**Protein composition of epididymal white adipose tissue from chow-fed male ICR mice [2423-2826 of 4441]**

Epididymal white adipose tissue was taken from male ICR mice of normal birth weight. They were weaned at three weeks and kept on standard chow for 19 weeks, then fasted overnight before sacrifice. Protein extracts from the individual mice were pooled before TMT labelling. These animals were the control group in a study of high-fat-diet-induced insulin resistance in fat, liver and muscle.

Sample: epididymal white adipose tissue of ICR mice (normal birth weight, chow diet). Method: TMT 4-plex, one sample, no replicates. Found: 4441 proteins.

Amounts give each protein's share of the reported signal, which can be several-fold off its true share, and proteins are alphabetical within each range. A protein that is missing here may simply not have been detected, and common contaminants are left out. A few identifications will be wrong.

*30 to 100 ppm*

| gene | protein name |
| --- | --- |
| Aamdc | Mth938 domain-containing protein |
| Aarsd1 | Alanyl-tRNA editing protein Aarsd1 |
| Abhd1 | Protein ABHD1 |
| Abhd16a | Phosphatidylserine lipase ABHD16A |
| Abhd2 | Monoacylglycerol lipase ABHD2 |
| Abraxas2 | BRISC complex subunit Abraxas 2 |
| Acacb | Acetyl-CoA carboxylase 2 |
| Acbd5 | Acyl-CoA-binding domain-containing protein 5 |
| Acot13 | Acyl-coenzyme A thioesterase 13 |
| Acr | Acrosin |
| Acta1 | Actin, alpha skeletal muscle |
| Adam28 | Disintegrin and metalloproteinase domain-containing protein 28 |
| Aebp1 | Adipocyte enhancer-binding protein 1 |
| Agfg2 | Arf-GAP domain and FG repeat-containing protein 2 |
| Agps | Alkyldihydroxyacetonephosphate synthase, peroxisomal |
| Ak4 | Adenylate kinase 4, mitochondrial |
| Aldob | Fructose-bisphosphate aldolase B |
| Aldoc | Fructose-bisphosphate aldolase C |
| Alg11 | GDP-Man:Man(3)GlcNAc(2)-PP-Dol alpha-1,2-mannosyltransferase |
| Anapc5 | Anaphase-promoting complex subunit 5 |
| Angptl2 | Angiopoietin-related protein 2 |
| Ap3m1 | AP-3 complex subunit mu-1 |
| Apob | Apolipoprotein B-100 |
| Apobr | Apolipoprotein B receptor |
| Aprt | Adenine phosphoribosyltransferase |
| Aqp7 | Aquaporin-7 |
| Arfgap1 | ADP-ribosylation factor GTPase-activating protein 1 |
| Arfgap3 | ADP-ribosylation factor GTPase-activating protein 3 |
| Arfgef1 | Brefeldin A-inhibited guanine nucleotide-exchange protein 1 |
| Arhgap17 | Rho GTPase-activating protein 17 |
| Arhgef12 | Rho guanine nucleotide exchange factor 12 |
| Arid4b | AT-rich interactive domain-containing protein 4B |
| Arl2 | ADP-ribosylation factor-like protein 2 |
| Arl6ip1 | ADP-ribosylation factor-like protein 6-interacting protein 1 |
| Arl6ip5 | PRA1 family protein 3 |
| Armc10 | Armadillo repeat-containing protein 10 |
| Armh3 | Armadillo-like helical domain-containing protein 3 |
| Aspa | Aspartoacylase |
| Atg12 | Ubiquitin-like protein ATG12 |
| Atg3 | Ubiquitin-like-conjugating enzyme ATG3 |
| Atox1 | Copper transport protein ATOX1 |
| Atp2a3 | Sarcoplasmic/endoplasmic reticulum calcium ATPase 3 |
| Atp2c1 | Calcium-transporting ATPase type 2C member 1 |
| Atp9a | Probable phospholipid-transporting ATPase IIA |
| B3glct | Beta-1,3-glucosyltransferase |
| B4galt4 | Beta-1,4-galactosyltransferase 4 |
| Babam2 | BRISC and BRCA1-A complex member 2 |
| Bax | Apoptosis regulator BAX |
| Baz1b | Tyrosine-protein kinase BAZ1B |
| Bcar3 | Breast cancer anti-estrogen resistance protein 3 homolog |
| Bloc1s5 | Biogenesis of lysosome-related organelles complex 1 subunit 5 |
| Bnip1 | Vesicle transport protein SEC20 |
| Brk1 | Protein BRICK1 |
| Brox | BRO1 domain-containing protein BROX |
| Bsdc1 | BSD domain-containing protein 1 |
| C1qb | Complement C1q subcomponent subunit B |
| C1ra/C1rb | Complement C1r-A subcomponent |
| C1s1 | Complement C1s-1 subcomponent |
| Ca13 | Carbonic anhydrase 13 |
| Cap2 | Adenylyl cyclase-associated protein 2 |
| Carmil1 | F-actin-uncapping protein LRRC16A |
| Casp6 | Caspase-6 |
| Cc2d1b | Coiled-coil and C2 domain-containing protein 1B |
| Ccdc88c | Protein Daple |
| Ccdc93 | Coiled-coil domain-containing protein 93 |
| Ccs | Copper chaperone for superoxide dismutase |
| Cd1d1/Cd1d2 | Antigen-presenting glycoprotein CD1d1 |
| Cd209d | CD209 antigen-like protein D |
| Cd74 | H-2 class II histocompatibility antigen gamma chain |
| Cdipt | CDP-diacylglycerol--inositol 3-phosphatidyltransferase |
| Cdkn1b | Cyclin-dependent kinase inhibitor 1B |
| Cers6 | Ceramide synthase 6 |
| Cert1 | Ceramide transfer protein |
| Cfap20 | Cilia- and flagella-associated protein 20 |
| Cfp | Properdin |
| Chp2 | Calcineurin B homologous protein 2 |
| Cmas | N-acylneuraminate cytidylyltransferase |
| Coa7 | Cytochrome c oxidase assembly factor 7 |
| Cobll1 | Cordon-bleu protein-like 1 |
| Cog4 | Conserved oligomeric Golgi complex subunit 4 |
| Cog7 | Conserved oligomeric Golgi complex subunit 7 |
| Cops7a | COP9 signalosome complex subunit 7a |
| Coq6 | Ubiquinone biosynthesis monooxygenase COQ6, mitochondrial |
| Coq7 | NADPH-dependent 3-demethoxyubiquinone 3-hydroxylase, mitochondrial |
| Creld2 | Protein disulfide isomerase Creld2 |
| Cryzl1 | Quinone oxidoreductase-like protein 1 |
| Csk | Tyrosine-protein kinase CSK |
| Csnk1a1 | Casein kinase I isoform alpha |
| Csnk1g3 | Casein kinase I isoform gamma-3 |
| Cst11 | Cystatin-11 |
| Cul4b | Cullin-4B |
| Cuta | Protein CutA |
| Cybb | NADPH oxidase 2 |
| Cybc1 | Cytochrome b-245 chaperone 1 |
| Cyp2c29 | Cytochrome P450 2C29 |
| Cyp4f14/Cyp4f3 | Leukotriene-B4 omega-hydroxylase 3 |
| Dad1 | Dolichyl-diphosphooligosaccharide--protein glycosyltransferase subunit DAD1 |
| Daglb | Diacylglycerol lipase-beta |
| Dbn1 | Drebrin |
| Ddx6 | Probable ATP-dependent RNA helicase DDX6 |
| Dek | Protein DEK |
| Denr | Density-regulated protein |
| Dhodh | Dihydroorotate dehydrogenase (quinone), mitochondrial |
| Dhrs11 | Dehydrogenase/reductase SDR family member 11 |
| Dhrs3 | Short-chain dehydrogenase/reductase 3 |
| Dlgap4 | Disks large-associated protein 4 |
| Dna2 | DNA replication ATP-dependent helicase/nuclease DNA2 |
| Dnah17 | Dynein axonemal heavy chain 17 |
| Dnaja3 | DnaJ homolog subfamily A member 3, mitochondrial |
| Dpp9 | Dipeptidyl peptidase 9 |
| Dpyd | Dihydropyrimidine dehydrogenase [NADP(+)] |
| Dynlt1 | Dynein light chain Tctex-type 1 |
| Edc4 | Enhancer of mRNA-decapping protein 4 |
| Eif4g3 | Eukaryotic translation initiation factor 4 gamma 3 |
| Emc4 | ER membrane protein complex subunit 4 |
| Eml1 | Echinoderm microtubule-associated protein-like 1 |
| Enah | Protein enabled homolog |
| Eno3 | Beta-enolase |
| Enpp5 | Ectonucleotide pyrophosphatase/phosphodiesterase family member 5 |
| Epb42 | Protein 4.2 |
| Epx | Eosinophil peroxidase |
| Esam | Endothelial cell-selective adhesion molecule |
| Ethe1 | Persulfide dioxygenase ETHE1, mitochondrial |
| Evl | Ena/VASP-like protein |
| Faah | Fatty-acid amide hydrolase 1 |
| Faf1 | FAS-associated factor 1 |
| Faim | Fas apoptotic inhibitory molecule 1 |
| Fam114a2 | Protein FAM114A2 |
| Fam117a | Protein FAM117A |
| Fam91a1 | Protein FAM91A1 |
| Fbp2 | Fructose-1,6-bisphosphatase isozyme 2 |
| Fbxl20/Fbxl2 | F-box/LRR-repeat protein 20 |
| Fer | Tyrosine-protein kinase Fer |
| Fhl2 | Four and a half LIM domains protein 2 |
| Fkbp11 | Peptidyl-prolyl cis-trans isomerase FKBP11 |
| Fmnl1 | Formin-like protein 1 |
| Folr2 | Folate receptor beta |
| Fuca1 | Tissue alpha-L-fucosidase |
| Gabpa | GA-binding protein alpha chain |
| Galns | N-acetylgalactosamine-6-sulfatase |
| Gapdhs | Glyceraldehyde-3-phosphate dehydrogenase, testis-specific |
| Gapvd1 | GTPase-activating protein and VPS9 domain-containing protein 1 |
| Garin3 | Golgi-associated RAB2B interactor protein 3 |
| Gatd1 | Glutamine amidotransferase-like class 1 domain-containing protein 1 |
| Gbp3 | Guanylate-binding protein 3 |
| Gca | Grancalcin |
| Gcdh | Glutaryl-CoA dehydrogenase, mitochondrial |
| Gga2 | ADP-ribosylation factor-binding protein GGA2 |
| Ggct | Gamma-glutamylcyclotransferase |
| Ggps1 | Geranylgeranyl pyrophosphate synthase |
| Gls | Glutaminase kidney isoform, mitochondrial |
| Gmfg | Glia maturation factor gamma |
| Gmppb | Mannose-1-phosphate guanylyltransferase catalytic subunit beta |
| Gosr1 | Golgi SNAP receptor complex member 1 |
| Gtf2i | General transcription factor II-I |
| Gtpbp1 | GTP-binding protein 1 |
| H1-4 | Histone H1.4 |
| H2-L | H-2 class I histocompatibility antigen, L-D alpha chain |
| Hbb-y | Hemoglobin subunit epsilon-Y2 |
| Hddc3 | Guanosine-3',5'-bis(diphosphate) 3'-pyrophosphohydrolase MESH1 |
| Heatr5b | HEAT repeat-containing protein 5B |
| Helz | Probable helicase with zinc finger domain |
| Hmgb1 | High mobility group protein B1 |
| Hs1bp3 | HCLS1-binding protein 3 |
| Htra2 | Serine protease HTRA2, mitochondrial |
| Hyi | Putative hydroxypyruvate isomerase |
| Hypk | Huntingtin-interacting protein K |
| Ifi205a | Interferon-activable protein 205-A |
| Ifi211 | Interferon-activable protein 211 |
| Ifi35 | Interferon-induced 35 kDa protein homolog |
| Igkv6-17 | Immunoglobulin kappa chain variable 6-17 |
| Ikbip | Inhibitor of nuclear factor kappa-B kinase-interacting protein |
| Ikbkg | NF-kappa-B essential modulator |
| Il4i1 | L-amino-acid oxidase |
| Impact | Protein IMPACT |
| Isca2 | Iron-sulfur cluster assembly 2 homolog, mitochondrial |
| Isoc2a | Isochorismatase domain-containing protein 2A |
| Itgax | Integrin alpha-X |
| Itpr1 | Inositol 1,4,5-trisphosphate-gated calcium channel ITPR1 |
| Itsn2 | Intersectin-2 |
| Jagn1 | Protein jagunal homolog 1 |
| Kif3a | Kinesin-like protein KIF3A |
| Kpna1 | Importin subunit alpha-5 |
| Kpna3 | Importin subunit alpha-4 |
| Lcn10 | Epididymal-specific lipocalin-10 |
| Lgals3bp | Galectin-3-binding protein |
| Lgals7 | Galectin-7 |
| Lims2 | LIM and senescent cell antigen-like-containing domain protein 2 |
| Lin7c | Protein lin-7 homolog C |
| Lmcd1 | LIM and cysteine-rich domains protein 1 |
| Loxl3 | Lysyl oxidase homolog 3 |
| Lrrc57 | Leucine-rich repeat-containing protein 57 |
| Lrrfip1 | Leucine-rich repeat flightless-interacting protein 1 |
| Lsm2 | U6 snRNA-associated Sm-like protein LSm2 |
| Lyplal1 | Lysophospholipase-like protein 1 |
| Lyzl4 | Lysozyme-like protein 4 |
| Man2a1 | Alpha-mannosidase 2 |
| Manba | Beta-mannosidase |
| Map2k2 | Dual specificity mitogen-activated protein kinase kinase 2 |
| Mapt | Microtubule-associated protein tau |
| Mark2 | Serine/threonine-protein kinase MARK2 |
| Mbl1 | Mannose-binding protein A |
| Mcm4 | DNA replication licensing factor MCM4 |
| Mcu | Calcium uniporter protein, mitochondrial |
| Mfap4 | Microfibril-associated glycoprotein 4 |
| Mfap5 | Microfibrillar-associated protein 5 |
| Mff | Mitochondrial fission factor |
| Mitf/Tfec/Tfeb/… | Microphthalmia-associated transcription factor |
| Mkln1 | Muskelin |
| Mmab | Corrinoid adenosyltransferase MMAB |
| Mon2 | Protein MON2 homolog |
| Msrb3 | Methionine-R-sulfoxide reductase B3, mitochondrial |
| Mtmr6 | Phosphatidylinositol-3,5-bisphosphate 3-phosphatase MTMR6 |
| Mtor | Serine/threonine-protein kinase mTOR |
| Mtus1 | Microtubule-associated tumor suppressor 1 homolog |
| Mup3/Mup4 | Major urinary protein 3 |
| Mxra7 | Matrix-remodeling-associated protein 7 |
| Myef2 | Myelin expression factor 2 |
| Myl1 | Myosin light chain 1/3, skeletal muscle isoform |
| Myo5a | Unconventional myosin-Va |
| Naa50 | N-alpha-acetyltransferase 50 |
| Nap1l1 | Nucleosome assembly protein 1-like 1 |
| Ncbp2 | Nuclear cap-binding protein subunit 2 |
| Ncf4 | Neutrophil cytosol factor 4 |
| Nek9 | Serine/threonine-protein kinase Nek9 |
| Nexn | Nexilin |
| Nfatc2/Nfatc1/Nfatc4/… | Nuclear factor of activated T-cells, cytoplasmic 2 |
| Nif3l1 | NIF3-like protein 1 |
| Nipsnap1 | Protein NipSnap homolog 1 |
| Nisch | Nischarin |
| Nme3 | Nucleoside diphosphate kinase 3 |
| Nop58 | Nucleolar protein 58 |
| Nrbp1 | Nuclear receptor-binding protein |
| Ntan1 | Protein N-terminal asparagine amidohydrolase |
| Nudcd2 | NudC domain-containing protein 2 |
| Nudt16 | U8 snoRNA-decapping enzyme |
| Nudt19 | Acyl-coenzyme A diphosphatase NUDT19 |
| Nudt4/Nudt11/Nudt10 | Diphosphoinositol polyphosphate phosphohydrolase 2 |
| Nup54 | Nuclear pore complex protein Nup54 |
| Odr4 | Protein odr-4 homolog |
| Ogt | UDP-N-acetylglucosamine--peptide N-acetylglucosaminyltransferase 110 kDa subunit |
| Os9 | Protein OS-9 |
| Osgep | tRNA N6-adenosine threonylcarbamoyltransferase |
| Otc | Ornithine transcarbamylase, mitochondrial |
| P01660 | Ig kappa chain V-III region PC 3741/TEPC 111 |
| P2rx1 | P2X purinoceptor 1 |
| P3h1 | Prolyl 3-hydroxylase 1 |
| Pacs1 | Phosphofurin acidic cluster sorting protein 1 |
| Papss2 | Bifunctional 3'-phosphoadenosine 5'-phosphosulfate synthase 2 |
| Pate4 | Prostate and testis expressed protein 4 |
| Pbxip1 | Pre-B-cell leukemia transcription factor-interacting protein 1 |
| Pcbd1 | Pterin-4-alpha-carbinolamine dehydratase |
| Pcna | Proliferating cell nuclear antigen |
| Pcolce | Procollagen C-endopeptidase enhancer 1 |
| Pdcd10 | Programmed cell death protein 10 |
| Pdk1 | [Pyruvate dehydrogenase (acetyl-transferring)] kinase isozyme 1, mitochondrial |
| Pds5b | Sister chromatid cohesion protein PDS5 homolog B |
| Pecr | Peroxisomal trans-2-enoyl-CoA reductase |
| Pex13 | Peroxisomal membrane protein PEX13 |
| Pex5 | Peroxisomal targeting signal 1 receptor |
| Pgam5 | Serine/threonine-protein phosphatase PGAM5, mitochondrial |
| Phlda3 | Pleckstrin homology-like domain family A member 3 |
| Phldb1 | Pleckstrin homology-like domain family B member 1 |
| Phyhd1 | Phytanoyl-CoA dioxygenase domain-containing protein 1 |
| Pigt | GPI-anchor transamidase component PIGT |
| Pip4k2a | Phosphatidylinositol 5-phosphate 4-kinase type-2 alpha |
| Pkn1 | Serine/threonine-protein kinase N1 |
| Plaat3 | Phospholipase A and acyltransferase 3 |
| Plce1 | 1-phosphatidylinositol 4,5-bisphosphate phosphodiesterase epsilon-1 |
| Plcg1 | 1-phosphatidylinositol 4,5-bisphosphate phosphodiesterase gamma-1 |
| Pld3 | 5'-3' exonuclease PLD3 |
| Plpp3 | Phospholipid phosphatase 3 |
| Plrg1 | Pleiotropic regulator 1 |
| Pnpo | Pyridoxine-5'-phosphate oxidase |
| Poldip2 | Polymerase delta-interacting protein 2 |
| Ppil1 | Peptidyl-prolyl cis-trans isomerase-like 1 |
| Ppm1g | Protein phosphatase 1G |
| Ppp1cc | Serine/threonine-protein phosphatase PP1-gamma catalytic subunit |
| Ppp2r2d | Serine/threonine-protein phosphatase 2A 55 kDa regulatory subunit B delta isoform |
| Prkca | Protein kinase C alpha type |
| Prkg1 | cGMP-dependent protein kinase 1 |
| Prkra | Interferon-inducible double-stranded RNA-dependent protein kinase activator A |
| Prnp | Major prion protein |
| Prodh | Proline dehydrogenase 1, mitochondrial |
| Prss39 | Inactive serine protease 39 |
| Prune1 | Exopolyphosphatase PRUNE1 |
| Psmb10 | Proteasome subunit beta type-10 |
| Psmg2 | Proteasome assembly chaperone 2 |
| Ptk2b | Protein-tyrosine kinase 2-beta |
| Ptpn9 | Tyrosine-protein phosphatase non-receptor type 9 |
| Pts | 6-pyruvoyl tetrahydrobiopterin synthase |
| Pum2/Pum1 | Pumilio homolog 2 |
| Rab11fip1 | Rab11 family-interacting protein 1 |
| Rab11fip5 | Rab11 family-interacting protein 5 |
| Rab3a | Ras-related protein Rab-3A |
| Rab3gap2 | Rab3 GTPase-activating protein non-catalytic subunit |
| Rab8b | Ras-related protein Rab-8B |
| Rab9a | Ras-related protein Rab-9A |
| Rap2b | Ras-related protein Rap-2b |
| Rap2c | Ras-related protein Rap-2c |
| Rassf2 | Ras association domain-containing protein 2 |
| Rbm47 | RNA-binding protein 47 |
| Rbmx | RNA-binding motif protein, X chromosome |
| Rbpms | RNA-binding protein with multiple splicing |
| Rdh7/Hsd17b6 | Retinol dehydrogenase 7 |
| Rgcc | Regulator of cell cycle RGCC |
| Rgs19 | Regulator of G-protein signaling 19 |
| Rimoc1 | RAB7A-interacting MON1-CCZ1 complex subunit 1 |
| Rnase4 | Ribonuclease 4 |
| Rnls | Renalase |
| RO60 | RNA-binding protein Ro60 |
| Rpia | Ribose-5-phosphate isomerase |
| Rpl14 | Large ribosomal subunit protein eL14 |
| Rpl21 | Large ribosomal subunit protein eL21 |
| Rrm2b | Ribonucleoside-diphosphate reductase subunit M2 B |
| Saa4 | Serum amyloid A-4 protein |
| Safb | Scaffold attachment factor B1 |
| Sarnp | SAP domain-containing ribonucleoprotein |
| Scamp1 | Secretory carrier-associated membrane protein 1 |
| Scamp2 | Secretory carrier-associated membrane protein 2 |
| Scrn1 | Secernin-1 |
| Sdf4 | 45 kDa calcium-binding protein |
| Sec63 | Translocation protein SEC63 homolog |
| Sephs2 | Selenide, water dikinase 2 |
| Septin10 | Septin-10 |
| Serpina1d | Alpha-1-antitrypsin 1-4 |
| Sgpp1 | Sphingosine-1-phosphate phosphatase 1 |
| Sh3bp1 | SH3 domain-binding protein 1 |
| Shtn1 | Shootin-1 |
| Sipa1l1/Sipa1l3/Sipa1l2 | Signal-induced proliferation-associated 1-like protein 1 |
| Smap1 | Stromal membrane-associated protein 1 |
| Snx27 | Sorting nexin-27 |
| Snx9 | Sorting nexin-9 |
| Spaca9 | Sperm acrosome-associated protein 9 |
| Spink8 | Serine protease inhibitor Kazal-type 8 |
| Srd5a2 | 3-oxo-5-alpha-steroid 4-dehydrogenase 2 |
| Srp9 | Signal recognition particle 9 kDa protein |
| Srsf9 | Serine/arginine-rich splicing factor 9 |
| Ssh3 | Protein phosphatase Slingshot homolog 3 |
| Ssr2 | Translocon-associated protein subunit beta |
| Stk38 | Serine/threonine-protein kinase 38 |
| Stk39 | STE20/SPS1-related proline-alanine-rich protein kinase |
| Stmn1 | Stathmin |
| Stx17 | Syntaxin-17 |
| Stx18 | Syntaxin-18 |
| Svs6 | Seminal vesicle secretory protein 6 |
| Swap70 | Switch-associated protein 70 |
| Syk | Tyrosine-protein kinase SYK |
| Sytl4 | Synaptotagmin-like protein 4 |
| Syvn1 | E3 ubiquitin-protein ligase synoviolin |
| Tacc2 | Transforming acidic coiled-coil-containing protein 2 |
| Tap2 | Antigen peptide transporter 2 |
| Tbc1d22a | TBC1 domain family member 22A |
| Tbc1d23 | TBC1 domain family member 23 |
| Tbc1d4 | TBC1 domain family member 4 |
| Tbc1d9b | TBC1 domain family member 9B |
| Tbl1x | F-box-like/WD repeat-containing protein TBL1X |
| Tcaf2 | TRPM8 channel-associated factor 2 |
| Tcea1 | Transcription elongation factor A protein 1 |
| Tex29 | Testis-expressed protein 29 |
| Tfam | Transcription factor A, mitochondrial |
| Thyn1 | Thymocyte nuclear protein 1 |
| Timm8a1 | Mitochondrial import inner membrane translocase subunit Tim8 A |
| Tmco1 | Calcium load-activated calcium channel |
| Tmem165 | Putative divalent cation/proton antiporter TMEM165 |
| Tmem38b | Trimeric intracellular cation channel type B |
| Tmf1 | TATA element modulatory factor |
| Tor1a | Torsin-1A |
| Tor1aip2 | Torsin-1A-interacting protein 2 |
| Trabd | TraB domain-containing protein |
| Tram1 | Translocating chain-associated membrane protein 1 |
| Trappc4 | Trafficking protein particle complex subunit 4 |
| Trappc6b | Trafficking protein particle complex subunit 6B |
| Trim25 | E3 ubiquitin/ISG15 ligase TRIM25 |
| Triobp | TRIO and F-actin-binding protein |
| Trmt6 | tRNA (adenine(58)-N(1))-methyltransferase non-catalytic subunit TRM6 |
| Tsc22d3 | TSC22 domain family protein 3 |
| Tsnaxip1 | Translin-associated factor X-interacting protein 1 |
| Ttc12 | Tetratricopeptide repeat protein 12 |
| Tuba1c | Tubulin alpha-1C chain |
| Tubb2a | Tubulin beta-2A chain |
| Txn2 | Thioredoxin, mitochondrial |
| Ube4b | Ubiquitin conjugation factor E4 B |
| Ubfd1 | Ubiquitin domain-containing protein UBFD1 |
| Ubl4a | Ubiquitin-like protein 4A |
| Ubxn4 | UBX domain-containing protein 4 |
| Ubxn6 | UBX domain-containing protein 6 |
| Umps | Uridine 5'-monophosphate synthase |
| Unc45a | Protein unc-45 homolog A |
| Uso1 | General vesicular transport factor p115 |
| Usp47 | Ubiquitin carboxyl-terminal hydrolase 47 |
| Vamp7 | Vesicle-associated membrane protein 7 |
| Vps26c | Vacuolar protein sorting-associated protein 26C |
| Vps35l | VPS35 endosomal protein-sorting factor-like |
| Vwa1 | von Willebrand factor A domain-containing protein 1 |
| Wdr13 | WD repeat-containing protein 13 |
| Wdr77 | Methylosome protein WDR77 |
| Wipi2 | WD repeat domain phosphoinositide-interacting protein 2 |
| Xpo5 | Exportin-5 |
| Xpo7 | Exportin-7 |
| Yipf3 | Protein YIPF3 |
| Znf12 | Zinc finger protein 12 |
| Znf185 | Zinc finger protein 185 |
| Znf207 | BUB3-interacting and GLEBS motif-containing protein ZNF207 |